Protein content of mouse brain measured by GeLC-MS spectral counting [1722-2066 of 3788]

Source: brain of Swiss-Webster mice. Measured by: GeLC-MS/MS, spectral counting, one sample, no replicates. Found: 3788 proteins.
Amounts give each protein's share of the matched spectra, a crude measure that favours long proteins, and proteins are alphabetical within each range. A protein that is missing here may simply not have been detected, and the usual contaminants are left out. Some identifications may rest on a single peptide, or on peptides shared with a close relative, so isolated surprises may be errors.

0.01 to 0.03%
• UPF0587 protein C1orf123 homolog (0610037L13Rik)
• UPF0465 protein C5orf33 homolog (1110020G09Rik)
• KIF1-binding protein (2510003E04Rik)
• Uncharacterized protein C6orf125 homolog (2900010M23Rik)
• UPF0670 protein C8orf55 homolog (4930572J05Rik)
• Ester hydrolase C11orf54 homolog (4931406C07Rik)
• Probable fructose-2,6-bisphosphatase TIGAR (9630033F20Rik)
• ATP-binding cassette sub-family F member 1 (Abcf1)
• Aggrecan core protein (Acan)
• Actin-related protein 10 (Actr10)
• Actin-related protein 3B (Actr3b)
• Adenylosuccinate lyase (Adsl)
• Adenylosuccinate synthetase isozyme 1 (Adssl1)
• Agrin (Agrn)
• Adenylate kinase isoenzyme 5 (Ak5)
• Mitochondrial 10-formyltetrahydrofolate dehydrogenase (Aldh1l2)
• Annexin A7 (Anxa7)
• AP-1 complex subunit sigma-1A (Ap1s1)
• AP-3 complex subunit sigma-1 (Ap3s1)
• MICOS complex subunit Mic26 (Apoo)
• Armadillo repeat-containing protein 1 (Armc1)
• Actin-related protein 2/3 complex subunit 5-like protein (Arpc5l)
• Beta-arrestin-1 (Arrb1)
• Asparagine synthetase [glutamine-hydrolyzing] (Asns)
• ATP synthase subunit f, mitochondrial (Atp5j2)
• Apoptosis regulator BAX (Bax)
• B-cell receptor-associated protein 31 (Bcap31)
• 2-oxoisovalerate dehydrogenase subunit alpha, mitochondrial (Bckdha)
• Bromodomain and WD repeat-containing protein 2 (Brwd2)
• Basigin (Bsg)
• F-actin-capping protein subunit alpha-1 (Capza1)
• Caspase-3 (Casp3)
• 3-oxoacyl-[acyl-carrier-protein] reductase (Cbr4)
• Coiled-coil domain-containing protein 44 (Ccdc44)
• CD9 antigen (Cd9)
• Hsp90 co-chaperone Cdc37 (Cdc37)
• Cadherin EGF LAG seven-pass G-type receptor 2 (Celsr2)
• Rab proteins geranylgeranyltransferase component A 1 (Chm)
• C-type lectin domain family 2 member L (Clec2l)
• Calmin (Clmn)
• Carboxymethylenebutenolidase homolog (Cmbl)
• Catechol O-methyltransferase domain-containing protein 1 (Comtd1)
• COP9 signalosome complex subunit 7b (Cops7b)
• COP9 signalosome complex subunit 8 (Cops8)
• Cytochrome c oxidase subunit 6C (Cox6c)
• Cytochrome b5 (Cyb5)
• Cytochrome b5 type B (Cyb5b)
• NADH-cytochrome b5 reductase 1 (Cyb5r1)
• Cholesterol 24-hydroxylase (Cyp46a1)
• Aromatic-L-amino-acid decarboxylase (Ddc)
• Dynein light chain 1, axonemal (Dnalc1)
• Dedicator of cytokinesis protein 9 (Dock9)
• Ethylmalonyl-CoA decarboxylase (Echdc1)
• Eukaryotic translation initiation factor 3 subunit M (Eif3m)
• Eukaryotic translation initiation factor 4 gamma 2 (Eif4g2)
• Epsin-3 (Epn3)
• Endoplasmic reticulum-Golgi intermediate compartment protein 1 (Ergic1)
• Ermin (Ermn)
• Fatty-acid amide hydrolase 1 (Faah)
• Constitutive coactivator of PPAR-gamma-like protein 1 (Fam120a)
• Soluble lamin-associated protein of 75 kDa (Fam169a)
• Extended synaptotagmin-2 (Fam62b)
• Protein FAM65A (Fam65a)
• Peptidyl-prolyl cis-trans isomerase FKBP8 (Fkbp8)
• Ketosamine-3-kinase (Fn3krp)
• Glutamate carboxypeptidase 2 (Folh1)
• Neuronal calcium sensor 1 (Freq)
• Ferritin light chain 1 (Ftl1)
• L-fucose kinase (Fuk)
• Rap1 GTPase-activating protein 2 (Garnl4)
• ADP-ribosylation factor-binding protein GGA1 (Gga1)
• PDZ domain-containing protein GIPC1 (Gipc1)
• Glycine dehydrogenase (decarboxylating), mitochondrial (Gldc)
• hypothetical protein isoform 2 (Gm5044)
• Guanine nucleotide-binding protein G(I)/G(S)/G(O) subunit gamma-7 (Gng7)
• Golgi reassembly-stacking protein 2 (Gorasp2)
• G-protein-signaling modulator 1 (Gpsm1)
• Protein C10 (Grcc10)
• Glycogen [starch] synthase, muscle (Gys1)
• Hydroxyacyl-coenzyme A dehydrogenase, mitochondrial (Hadh)
• Hydroxyacylglutathione hydrolase-like protein (Haghl)
• Histidyl-tRNA synthetase, cytoplasmic (Hars)
• Holocytochrome c-type synthase (Hccs)
• Heterogeneous nuclear ribonucleoproteins A2/B1 (Hnrnpa2b1)
• Heterogeneous nuclear ribonucleoprotein D0 (Hnrnpd)
• Inactive hydroxysteroid dehydrogenase-like protein 1 (Hsdl1)
• Hydroxysteroid dehydrogenase-like protein 2 (Hsdl2)
• Phosphatidylinositide phosphatase SAC2 (Inpp5f)
• Phosphatidylinositol 4,5-bisphosphate 5-phosphatase A (Inpp5j)
• 23 kDa protein (IPI00113617)
• Putative uncharacterized protein (IPI00654263)
• similar to Uncharacterized protein KIAA0819 (IPI00858146)
• Immunity-related GTPase family Q protein (Irgq)
• Iron-sulfur cluster assembly 2 homolog, mitochondrial (Isca2)
• Isochorismatase domain-containing protein 2A (Isoc2a)
• Kinesin-like protein KIF21B (Kif21b)
• Kinase non-catalytic C-lobe domain-containing protein 1 (Kndc1)
• Galectin-1 (Lgals1)
• Vesicular integral-membrane protein VIP36 (Lman2)
• Protein lunapark (Lnp)
• APAF1-interacting protein (LOC100044135)
• Histone H2B type 1-F/J/L (LOC100046213)
• similar to centaurin, gamma 3 (LOC100047113)
• Eukaryotic translation initiation factor 5 (LOC100047658)
• Mesencephalic astrocyte-derived neurotrophic factor (Manf)
• Dual specificity mitogen-activated protein kinase kinase 6 (Map2k6)
• S-adenosylmethionine synthase isoform type-2 (Mat2a)
• [F-actin]-monooxygenase MICAL3 (Mical3)
• MKL/myocardin-like 2 isoform 1 (Mkl2)
• Mitochondrial peptide methionine sulfoxide reductase (Msra)
• S-methyl-5'-thioadenosine phosphorylase (Mtap)
• Phosphatidylinositol-3-phosphate phosphatase MTMR1 (Mtmr1)
• Phosphatidylinositol-3-phosphate phosphatase MTMR7 (Mtmr7)
• MTSS1-like protein (Mtss1l)
• NCK-interacting protein with SH3 domain (Nckipsd)
• NADH dehydrogenase [ubiquinone] 1 beta subcomplex subunit 11, mitochondrial (Ndufb11)
• NADH dehydrogenase [ubiquinone] flavoprotein 1, mitochondrial (Ndufv1)
• N-terminal EF-hand calcium-binding protein 2 (Necab2)
• Neurofilament heavy polypeptide (Nefh)
• Deaminated glutathione amidase (Nit1)
• Neuronal pentraxin-1 (Nptx1)
• Sterol-4-alpha-carboxylate 3-dehydrogenase, decarboxylating (Nsdhl)
• 5'(3')-deoxyribonucleotidase, mitochondrial (Nt5m)
• Nucleobindin-1 (Nucb1)
• NudC domain-containing protein 2 (Nudcd2)
• U8 snoRNA-decapping enzyme (Nudt16)
• Nuclear pore complex protein Nup155 (Nup155)
• Opalin (Opalin)
• Oxysterol-binding protein-related protein 6 (Osbpl6)
• poly A binding protein, cytoplasmic 2 (Pabpc2)
• Protein kinase C and casein kinase substrate in neurons protein 2 (Pacsin2)
• Phosphoenolpyruvate carboxykinase [GTP], mitochondrial (Pck2)
• Prenylcysteine oxidase 1-like (Pcyox1l)
• Ethanolamine-phosphate cytidylyltransferase (Pcyt2)
• Programmed cell death protein 6 (Pdcd6)
• Prefoldin subunit 1 (Pfdn1)
• prefoldin 4 isoform 1 (Pfdn4)
• Prefoldin subunit 5 (Pfdn5)
• Phosphorylase b kinase regulatory subunit beta (Phkb)
• Pyridoxine-5'-phosphate oxidase (Pnpo)
• Lipid phosphate phosphohydrolase 3 (Ppap2b)
• Serine/threonine-protein phosphatase 2A 56 kDa regulatory subunit gamma isoform (Ppp2r5c)
• Serine/threonine-protein phosphatase 2A 56 kDa regulatory subunit epsilon isoform (Ppp2r5e)
• Serine/threonine-protein phosphatase 6 catalytic subunit (Ppp6c)
• Protein kinase C delta type (Prkcd)
• 26S proteasome non-ATPase regulatory subunit 4 (Psmd4)
• Proteasome assembly chaperone 1 (Psmg1)
• Polypyrimidine tract-binding protein 2 (Ptbp2)
• 6-pyruvoyl tetrahydrobiopterin synthase (Pts)
• Protein quaking (Qk)
• Ras-related protein Rab-15 (Rab15)
• Ras-related protein Rab-22A (Rab22a)
• Ras-related protein Rab-23 (Rab23)
• Ras-related protein Rab-24 (Rab24)
• Ras-related protein Rab-39B (Rab39b)
• Ras-related protein Rab-4B (Rab4b)
• Rab-like protein 5 (Rabl5)
• Receptor expression-enhancing protein 1 (Reep1)
• Ribonuclease inhibitor (Rnh1)
• Mitogen-activated protein-binding protein-interacting protein (Robld3)
• Roundabout homolog 1 (Robo1)
• Rho-associated protein kinase 1 (Rock1)
• Large ribosomal subunit protein eL14 (Rpl14)
• Large ribosomal subunit protein uL14 (Rpl23)
• Large ribosomal subunit protein eL6 (Rpl6)
• Large ribosomal subunit protein uL2 (Rpl8)
• Large ribosomal subunit protein P1 (Rplp1)
• Small ribosomal subunit protein eS7 (Rps7)
• Protein SEC13 homolog (Sec13)
• Protein SET (Set)
• Histone-lysine N-methyltransferase SETD7 (Setd7)
• Splicing factor 3B subunit 1 (Sf3b1)
• Splicing factor 3B subunit 3 (Sf3b3)
• Spermine synthase (Sms)
• Sorting nexin-1 (Snx1)
• SLIT-ROBO Rho GTPase-activating protein 1 (Srgap1)
• Single-stranded DNA-binding protein, mitochondrial (Ssbp1)
• Translocon-associated protein subunit delta (Ssr4)
• Stomatin-like protein 2, mitochondrial (Stoml2)
• E3 ubiquitin-protein ligase CHIP (Stub1)
• Syntaxin-7 (Stx7)
• Synaptogyrin-3 (Syngr3)
• Synaptojanin-2-binding protein (Synj2bp)
• Synaptoporin (Synpr)
• Transforming acidic coiled-coil-containing protein 2 (Tacc2)
• Transcription elongation factor A protein 1 (Tcea1)
• tectonin beta-propeller repeat containing 2 (Tecpr2)
• Testis-expressed protein 2 (Tex2)
• Thrombospondin type-1 domain-containing protein 7A (Thsd7a)
• Rho guanine nucleotide exchange factor TIAM1 (Tiam1)
• Rho guanine nucleotide exchange factor TIAM2 (Tiam2)
• Mitochondrial import inner membrane translocase subunit TIM50 (Timm50)
• Mitochondrial import receptor subunit TOM34 (Tomm34)
• Tetraspanin-7 (Tspan7)
• Protein tweety homolog 1 (Ttyh1)
• Tubulin beta-6 chain (Tubb6)
• Thioredoxin domain-containing protein 17 (Txndc17)
• NEDD8-activating enzyme E1 catalytic subunit (Uba3)
• Ubiquitin-conjugating enzyme E2 variant 2 (Ube2v2)
• Ubiquitin-like protein 4A (Ubl4)
• Ubiquilin-1 (Ubqln1)
• Ubiquilin-4 (Ubqln4)
• E3 ubiquitin-protein ligase UBR5 (Ubr5)
• Ubiquitin carboxyl-terminal hydrolase isozyme L3 (Uchl3)
• Ubiquitin carboxyl-terminal hydrolase isozyme L5 (Uchl5)
• Ubiquitin-fold modifier-conjugating enzyme 1 (Ufc1)
• 2-hydroxyacylsphingosine 1-beta-galactosyltransferase (Ugt8a)
• Ubiquitin carboxyl-terminal hydrolase 34 (Usp34)
• Ubiquitin carboxyl-terminal hydrolase 4 (Usp4)
• Prefoldin subunit 3 (Vbp1)
• Vascular cell adhesion protein 1 (Vcam1)
• Vacuolar protein sorting-associated protein 11 homolog (Vps11)
• Actin-binding protein WASF3 (Wasf3)
• Actin nucleation-promoting factor WASL (Wasl)
• Protein zer-1 homolog (Zer1)

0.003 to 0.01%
• Small acidic protein (1110004F10Rik)
• RIKEN cDNA 1700009N14 gene (1700009N14Rik)
• Protein C20orf11 homolog (2310003C23Rik)
• Huntingtin-interacting protein K (2310003F16Rik)
• UPF0368 protein Cxorf26 homolog (2610029G23Rik)
• myosin light chain, regulatory B-like (2900073G15Rik)
• ATP-binding cassette sub-family F member 3 (Abcf3)
• Palmitoyl-protein thioesterase ABHD10, mitochondrial (Abhd10)
• Rabankyrin-5 (Ankfy1)
• Aminopeptidase N (Anpep)
• Apoptosis inhibitor 5 (Api5)
• ADP-ribosylation factor 4 (Arf4)
• ADP-ribosylation factor-like protein 6 (Arl6)
• ATP synthase subunit delta, mitochondrial (Atp5d)
• BolA-like protein 2 (Bola2)
• Uncharacterized protein KIAA1211 (C530008M17Rik)
• Chromobox protein homolog 3 (Cbx3)
• Contactin-associated protein-like 4 (Cntnap4)
• Cytochrome c oxidase subunit 6A1, mitochondrial (Cox6a1)
• Cytochrome c oxidase subunit 6B1 (Cox6b1)
• Ceruloplasmin (Cp)
• Carnitine O-palmitoyltransferase 2, mitochondrial (Cpt2)
• Lysosomal protective protein (Ctsa)
• Bifunctional ATP-dependent dihydroxyacetone kinase/FAD-AMP lyase (cyclizing) (Dak)
• Dynactin subunit 6 (Dctn6)
• diaphanous homolog 2 isoform 2 (Diap2)
• Aspartyl aminopeptidase (Dnpep)
• Protein dopey-1 (Dopey1)
• Dipeptidyl peptidase 8 (Dpp8)
• Eukaryotic translation initiation factor 3 subunit E (Eif3e)
• Eukaryotic translation initiation factor 4E (Eif4e)
• Echinoderm microtubule-associated protein-like 4 (Eml4)
• Protein enabled homolog (Enah)
• Bifunctional epoxide hydrolase 2 (Ephx2)
• Epidermal growth factor receptor kinase substrate 8-like protein 2 (Eps8l2)
• Protein FAM123A (Fam123a)
• Fibroblast growth factor 12 (Fgf12)
• Fibrinogen gamma chain (Fgg)
• FK506-binding protein 15 (Fkbp15)
• Formin-2 (Fmn2)
• Glutamate--cysteine ligase regulatory subunit (Gclm)
• Elongation factor G, mitochondrial (Gfm1)
• Gap junction alpha-1 protein (Gja1)
• similar to hCG1782167 (Gm6158)
• Mitochondrial import inner membrane translocase subunit Tim16 (Gm9803)
• Guanine nucleotide-binding protein G(i) subunit alpha-3 (Gnai3)
• Guanine nucleotide-binding protein subunit beta-4 (Gnb4)
• Guanine nucleotide-binding protein G(I)/G(S)/G(O) subunit gamma-4 (Gng4)
• Glutamate receptor ionotropic, delta-2 (Grid2)
• Histone H2A.x (H2afx)
• High mobility group protein B3 (Hmgb3)
• Heterogeneous nuclear ribonucleoprotein A/B (Hnrnpab)
• Inositol polyphosphate 1-phosphatase (Inpp1)
• Iron-sulfur cluster assembly 1 homolog, mitochondrial (Isca1)
• Integrin alpha-1 (Itga1)
• Inter-alpha-trypsin inhibitor heavy chain H3 (Itih3)
• Integral membrane protein 2C (Itm2c)
• Junction plakoglobin (Jup)
• Katanin p80 WD40 repeat-containing subunit B1 (Katnb1)
• ATP-sensitive inward rectifier potassium channel 10 (Kcnj10)
• Mast/stem cell growth factor receptor Kit (Kit)
• Importin subunit alpha-3 (Kpna4)
• Keratin, type I cytoskeletal 20 (Krt20)
• Protein lin-7 homolog C (Lin7c)
• ELKS/RAB6-interacting/CAST family member 1 (LOC100048600)
• Calcium-binding protein p22 (LOC100048622)
• Limbic system-associated membrane protein (Lsamp)
• Lymphocyte antigen 6H (Ly6h)
• Alpha-mannosidase 2C1 (Man2c1)
• Ras-related protein M-Ras (Mras)
• Large ribosomal subunit protein mL39 (Mrpl39)
• Large ribosomal subunit protein uL4m (Mrpl4)
• Mitochondrial carrier homolog 2 (Mtch2)
• Metaxin-2 (Mtx2)
• N-acylneuraminate-9-phosphatase (Nanp)
• NADH dehydrogenase [ubiquinone] 1 alpha subcomplex subunit 11 (Ndufa11)
• NADH dehydrogenase [ubiquinone] 1 alpha subcomplex subunit 5 (Ndufa5)
• NADH dehydrogenase [ubiquinone] 1 alpha subcomplex assembly factor 2 (Ndufaf2)
• NADH dehydrogenase [ubiquinone] flavoprotein 2, mitochondrial (Ndufv2)
• NFU1 iron-sulfur cluster scaffold homolog, mitochondrial (Nfu1)
• Glycylpeptide N-tetradecanoyltransferase 2 (Nmt2)
• NudC domain-containing protein 3 (Nudcd3)
• ADP-sugar pyrophosphatase (Nudt5)
• Serine/threonine-protein kinase PAK 3 (Pak3)
• protocadherin gamma subfamily C, 5 (Pcdhgc5)
• Calmodulin regulator protein PCP4 (Pcp4)
• Serine/threonine-protein kinase PCTAIRE-1 (Pctk1)
• Phosphatase and actin regulator 1 (Phactr1)
• Putative phospholipase B-like 2 (Plbd2)
• Mitochondrial-processing peptidase subunit alpha (Pmpca)
• Protein phosphatase inhibitor 2 (Ppp1r2)
• Proteasome subunit alpha type-5 (Psma5)
• 26S proteasome non-ATPase regulatory subunit 8 (Psmd8)
• Receptor-type tyrosine-protein phosphatase N2 (Ptprn2)
• Peptidyl-tRNA hydrolase 2, mitochondrial (Ptrh2)
• Ras-related protein Rab-8A (Rab8a)
• Ras-related protein Rab-9B (Rab9b)
• Geranylgeranyl transferase type-2 subunit alpha (Rabggta)
• Regulator of G-protein signaling 10 (Rgs10)
• Large ribosomal subunit protein uL11 (Rpl12)
• Small ribosomal subunit protein uS11 (Rps14)
• Small ribosomal subunit protein uS4 (Rps9)
• Secretory carrier-associated membrane protein 3 (Scamp3)
• Saccharopine dehydrogenase-like oxidoreductase (Sccpdh)
• Serpin B6 (Serpinb6a)
• Sideroflexin-3 (Sfxn3)
• Solute carrier family 12 member 6 (Slc12a6)
• Long-chain fatty acid transport protein 4 (Slc27a4)
• Zinc transporter ZIP12 (Slc39a12)
• Sodium-dependent neutral amino acid transporter SLC6A17 (Slc6a17)
• SWI/SNF-related matrix-associated actin-dependent regulator of chromatin subfamily A member 4 (Smarca4)
• Synaptosomal-associated protein 29 (Snap29)
• Sorting nexin-6 (Snx6)
• Sorbitol dehydrogenase (Sord)
• signal recognition particle 72 (Srp72)
• Serine/threonine-protein kinase 32C (Stk32c)
• Synaptogyrin-1 (Syngr1)
• TBC1 domain family member 17 (Tbc1d17)
• TBC1 domain family member 9B (Tbc1d9b)
• Transcription elongation factor A protein-like 3 (Tceal3)
• Transmembrane emp24 domain-containing protein 4 (Tmed4)
• Target of Myb1 membrane trafficking protein (Tom1)
• Tropomyosin alpha-3 chain (Tpm3)
• Nucleoprotein TPR (Tpr)
• Tetratricopeptide repeat protein 9B (Ttc9b)
• Ubiquitin-protein ligase E3C (Ube3c)
• Ubiquitin-fold modifier 1 (Ufm1)
• Cytochrome b-c1 complex subunit 7 (Uqcrb)
• Vacuolar protein sorting-associated protein 28 homolog (Vps28)
• WD repeat-containing protein 13 (Wdr13)